## Glycine max K Homology domain-containing protein (LOC100793526) [K7MUT7]

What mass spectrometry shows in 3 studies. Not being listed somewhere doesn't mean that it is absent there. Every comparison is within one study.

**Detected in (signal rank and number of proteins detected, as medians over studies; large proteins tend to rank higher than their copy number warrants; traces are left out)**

  leaf; no. 1500 of 7200 (1 study)
  radicle; no. 1100 of 3100 (1 study)
  root; no. 1800 of 5500 (1 study)